Title: Uchl5 (Ubiquitin carboxyl-terminal hydrolase isozyme L5) in Mus musculus [Q9WUP7] (entries 1 to 184 of 368)

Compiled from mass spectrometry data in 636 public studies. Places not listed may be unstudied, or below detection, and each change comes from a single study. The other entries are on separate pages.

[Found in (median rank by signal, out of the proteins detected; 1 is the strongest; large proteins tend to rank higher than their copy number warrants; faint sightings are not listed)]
• E0771 cells: rank 400 of 6000 (1 study)
• hepatoma cells: rank 500 of 8600 (1 study)
• pancreatic cancer organoids: rank 400 of 5100 (1 study)
• spermatocytes: rank 560 of 7000 (1 study)
• N9 microglia: rank 550 of 6300 (1 study)
• blood progenitor cells: rank 640 of 8300 (1 study)
• activated splenocytes: rank 510 of 5000 (1 study)
• Th2 cells: rank 660 of 7200 (2 studies, 250 to 1100)
• J774A.1 cells: rank 620 of 5900 (1 study)
• MutuDC cells: rank 710 of 6400 (1 study)
• Ba/F3 cells: rank 630 of 4900 (3 studies, 560 to 700)
• round spermatids: rank 720 of 6100 (2 studies, 660 to 790)
• C2C12 cells: rank 780 of 6100 (2 studies, 620 to 940)
• Neuro-2a cells: rank 730 of 5200 (4 studies, 650 to 1200)
• spinal cord neural stem cells: rank 760 of 5400 (1 study)
• BV-2 cells: rank 810 of 6000 (5 studies, 580 to 990)
• BMA3.1A7 cells: rank 780 of 5500 (1 study)
• thymus: rank 930 of 7800 (3 studies, 730 to 1000)
• IMG microglial cells: rank 950 of 7700 (2 studies, 800 to 1100)
• AML cells: rank 810 of 5600 (1 study)
• gastruloids: rank 770 of 5000 (1 study)
• hematopoietic progenitor cells: rank 890 of 6600 (1 study)
• LM3 cells: rank 840 of 5800 (1 study)
• reticulocytes: rank 500 of 2000 (1 study)
• Hoxb8 progenitor cells: rank 770 of 4800 (1 study)
• T-cell blasts: rank 730 of 4100 (1 study)
• midbrain: rank 820 of 5100 (1 study)
• head: rank 880 of 5800 (1 study)
• pancreatic epithelial cells: rank 860 of 5400 (1 study)
• cytotoxic T cells: rank 950 of 6600 (5 studies, 850 to 990)
• activated T cells: rank 560 of 2300 (1 study)
• lung adenocarcinoma cells: rank 900 of 5500 (1 study)
• immortalized bone marrow-derived macrophages: rank 860 of 5100 (3 studies, 730 to 1400)
• leukemia stem cells: rank 940 of 6100 (2 studies, 660 to 1200)
• CD8+ T cells: rank 990 of 6500 (15 studies, middle half 700 to 1100)
• lung fibroblasts: rank 1100 of 7100 (1 study)
• NSC-34 cells: rank 1000 of 6300 (1 study)
• embryonic stem cells: rank 890 of 4900 (26 studies, middle half 720 to 1000)
• MEF cells: rank 920 of 5100 (1 study)
• Th17 cells: rank 870 of 4600 (2 studies, 800 to 950)
• small cell lung cancer cells: rank 980 of 5700 (1 study)
• pre-B cells: rank 710 of 3000 (2 studies, 560 to 860)
• RAW264.7 cells: rank 900 of 4900 (5 studies, 610 to 1200)
• Hoxb8-FL cells: rank 670 of 2600 (1 study)
• LLC cells: rank 970 of 5500 (1 study)
• MPC3 cells: rank 670 of 2500 (1 study)
• CD4+ T cells: rank 1100 of 6600 (8 studies, middle half 960 to 1300)
• retinal progenitor cells: rank 920 of 4700 (1 study)
• somites: rank 1200 of 7500 (1 study)
• iKras PDAC cells: rank 980 of 5100 (1 study)
• mIMCD-3 cells: rank 980 of 5100 (2 studies, 770 to 1200)
• Hepa 1-6 cells: rank 1200 of 7800 (1 study)
• sperm: rank 930 of 4200 (3 studies, 540 to 1500)
• Hoxb8-derived macrophages: rank 1000 of 5100 (2 studies, 720 to 1300)
• CLU177 cells: rank 930 of 4100 (1 study)
• testis: rank 1100 of 5500 (8 studies, middle half 760 to 1400)
• B16 cells: rank 1100 of 5600 (1 study)
• bone marrow pro/pre-B cells: rank 940 of 4200 (1 study)
• RAW264.7 cells (Mus musculus with Streptococcus suis): rank 780 of 2800 (1 study)
• kidney medullary cells: rank 960 of 4200 (1 study)
• embryo: rank 1100 of 5400 (2 studies, 970 to 1200)
• macrophages: rank 1100 of 5500 (2 studies, 770 to 1500)
• B16-F10 cells: rank 1300 of 7400 (1 study)
• anterior presomitic mesoderm: rank 1300 of 7500 (1 study)
• NIH-3T3 cells: rank 1100 of 5300 (6 studies, 720 to 3000)
• NCU10K cells: rank 920 of 3600 (1 study)
• posterior presomitic mesoderm: rank 1300 of 7400 (1 study)
• AML12 cells: rank 990 of 4100 (3 studies, 970 to 1200)
• pancreas: rank 1100 of 4800 (4 studies, 650 to 1300)
• paw skin: rank 1300 of 6900 (2 studies, 1200 to 1400)
• intestinal organoids: rank 1100 of 4600 (3 studies, 990 to 1300)
• primary myoblasts: rank 1100 of 5000 (2 studies, 760 to 1500)
• neural progenitor cells: rank 1100 of 4600 (2 studies, 910 to 1300)
• γδT17 cells: rank 1200 of 6100 (1 study)
• hematopoietic stem cells: rank 1100 of 5100 (2 studies, 970 to 1300)
• pancreatic cancer cells: rank 1300 of 7100 (1 study)
• spleen T cells: rank 920 of 3300 (1 study)
• renal proximal tubule cells: rank 730 of 2000 (1 study)
• activated B cells: rank 1400 of 7800 (2 studies, 1200 to 1700)
• CGR8 cells: rank 1300 of 6000 (1 study)
• bone marrow-derived macrophages: rank 1200 of 5600 (10 studies, middle half 1100 to 1300)
• neuroblastoma tumor: rank 1500 of 8200 (2 studies, 1000 to 2000)
• B cells: rank 1300 of 6000 (3 studies, 350 to 1800)
• activated CD4+ T cells: rank 1100 of 4600 (2 studies, 1000 to 1200)
• lineage-negative bone marrow cells: rank 1100 of 4000 (1 study)
• blastocyst: rank 1100 of 4300 (4 studies, 760 to 1400)
• C2C12 myoblasts: rank 700 of 1700 (1 study)
• forebrain excitatory neurons: rank 1200 of 4700 (1 study)
• spleen: rank 1400 of 6300 (12 studies, middle half 1200 to 1600)
• spermatogonia: rank 1300 of 5900 (2 studies, 1200 to 1500)
• pluripotent stem cells: rank 1400 of 7000 (1 study)
• embryonic fibroblasts: rank 1300 of 5300 (24 studies, middle half 1100 to 1500)
• natural killer cells: rank 1200 of 4600 (2 studies, 670 to 1700)
• neocortex: rank 1300 of 5100 (1 study)
• CT26 cells: rank 820 of 2100 (1 study)
• neural stem cells: rank 1100 of 4000 (3 studies, 1100 to 1400)
• brainstem: rank 1300 of 5000 (2 studies, 860 to 1700)
• spleen B cells: rank 1400 of 5900 (2 studies)
• tenocytes: rank 1400 of 6200 (1 study)
• splenic red pulp macrophages: rank 1500 of 6400 (1 study)
• small intestine epithelium: rank 1200 of 4200 (2 studies, 850 to 1600)
• spinal cord macrophages: rank 1700 of 8400 (1 study)
• fibroblasts: rank 1500 of 6400 (2 studies, 1400 to 1600)
• marginal zone B cells: rank 1300 of 4900 (1 study)
• splenic marginal zone B cells: rank 1300 of 4900 (1 study)
• neural retina: rank 1500 of 6200 (2 studies)
• mammary tumor cells: rank 990 of 2800 (2 studies, 660 to 1300)
• cultured microglia: rank 1600 of 7000 (1 study)
• embryo head: rank 1600 of 7400 (1 study)
• bone marrow neutrophils: rank 1200 of 4000 (3 studies, 1200 to 1700)
• T cells: rank 1500 of 6100 (3 studies, 790 to 1800)
• preCFU-E bone marrow progenitors: rank 1300 of 4400 (1 study)
• muscle satellite cells: rank 1000 of 2700 (1 study)
• Paneth cells: rank 1300 of 4600 (1 study)
• late 1-cell embryo: rank 1400 of 5200 (2 studies, 1100 to 1700)
• jejunum: rank 1500 of 5400 (3 studies, 1200 to 2700)
• gonadal white adipocytes: rank 1700 of 7600 (1 study)
• skin: rank 1500 of 5400 (2 studies, 1400 to 1500)
• submandibular gland: rank 1300 of 3900 (1 study)
• late 2-cell embryo: rank 1500 of 5200 (2 studies, 1200 to 1700)
• bone marrow: rank 1000 of 2600 (5 studies, 410 to 1400)
• GT1-7 cells: rank 1200 of 3700 (1 study)
• pancreatic islets: rank 1600 of 5900 (5 studies, 890 to 1900)
• bone marrow monocytes: rank 1300 of 4100 (1 study)
• MII oocytes: rank 1500 of 5200 (3 studies, 1200 to 1600)
• type II pneumocytes: rank 830 of 1600 (1 study)
• tail tendon: rank 1000 of 2300 (1 study)
• lung neutrophils: rank 1300 of 4000 (2 studies, 1100 to 1500)
• morula: rank 1400 of 4300 (2 studies, 1300 to 1500)
• cortical neurons: rank 1500 of 5200 (8 studies, middle half 1300 to 1800)
• lymph node T cells: rank 1800 of 7000 (1 study)
• femur: rank 1700 of 6200 (1 study)
• astrocytes: rank 1700 of 6800 (2 studies, 1300 to 2100)
• preosteoclasts: rank 1600 of 5600 (1 study)
• Paneth cells (Mus musculus with Salmonella enterica): rank 1400 of 4600 (1 study)
• fetal liver HSPCs: rank 1300 of 3800 (1 study)
• oocytes: rank 1300 of 3700 (3 studies, 580 to 1500)
• rectus femoris muscle: rank 1100 of 2700 (1 study)
• sublingual gland: rank 1300 of 3900 (1 study)
• forearm bone: rank 1700 of 6400 (1 study)
• pelvis: rank 1700 of 6100 (1 study)
• LSK hematopoietic stem and progenitor cells: rank 840 of 1500 (1 study)
• preMegE bone marrow progenitors: rank 1400 of 4200 (1 study)
• cardiac outflow tract: rank 1700 of 6200 (1 study)
• bEnd.3 cells: rank 1600 of 5300 (2 studies)
• Hoxb8-derived neutrophils: rank 1400 of 3900 (1 study)
• spinal cord stem cell cultures: rank 1500 of 4900 (1 study)
• peritoneal macrophages: rank 1800 of 6800 (1 study)
• ML-1 cells: rank 1800 of 7000 (1 study)
• ovary: rank 1800 of 6900 (2 studies, 1700 to 1900)
• embryonic cerebral cortex: rank 1700 of 6200 (2 studies, 1600 to 1900)
• cortical neurons (Mus musculus with West Nile virus): rank 1500 of 4800 (1 study)
• C2C12 myotubes: rank 1400 of 3800 (3 studies, 1300 to 1700)
• intestinal epithelial cells: rank 1900 of 7300 (1 study)
• 8-cell embryo: rank 1400 of 3900 (2 studies, 1300 to 1500)
• oocytes and preimplantation embryos: rank 1200 of 2600 (1 study)
• naive CD8+ T cells: rank 1500 of 4700 (2 studies, 1500 to 1600)
• lens: rank 1200 of 3100 (2 studies, 1000 to 1500)
• bone marrow inflammatory monocytes: rank 1800 of 6700 (1 study)
• cortical astrocytes: rank 1800 of 6500 (1 study)
• stomach: rank 2000 of 7700 (3 studies, 1900 to 2100)
• pericytes: rank 1600 of 5000 (1 study)
• tibialis anterior muscle: rank 1200 of 3000 (1 study)
• hypothalamus: rank 1800 of 6200 (6 studies, 1100 to 3200)
• mast cells: rank 1900 of 6600 (1 study)
• Pfa1 cells: rank 1500 of 4100 (1 study)
• intestine: rank 2000 of 7600 (3 studies, 1300 to 2100)
• muscle: rank 1400 of 3500 (2 studies, 990 to 1800)
• cortex: rank 1700 of 5400 (2 studies, 1500 to 1900)
• cortical thymic epithelial cells: rank 1300 of 2900 (1 study)
• lung tumor-derived cells: rank 1000 of 1800 (1 study)
• synovial fluid cells: rank 1300 of 3100 (1 study)
• peripheral nerve: rank 1300 of 2900 (1 study)
• liver sinusoidal endothelial cells: rank 1900 of 6500 (1 study)
• 4-cell embryo: rank 1400 of 3600 (2 studies, 1200 to 1600)
• splenic CD4+ T cells: rank 1000 of 1700 (1 study)
• primary hepatocytes: rank 1700 of 4900 (2 studies, 1500 to 1900)
• naive CD4+ T cells: rank 1400 of 3500 (2 studies, 1300 to 1600)
• gonadal adipose tissue: rank 2000 of 6400 (1 study)
• retina: rank 1600 of 4500 (11 studies, middle half 1400 to 1800)
• prefrontal cortex: rank 1800 of 5600 (4 studies, 1500 to 2600)
• KPK cells: rank 1500 of 3700 (1 study)
• osteoclasts: rank 1500 of 3400 (1 study)
• liver: rank 1800 of 5100 (74 studies, middle half 1600 to 2100)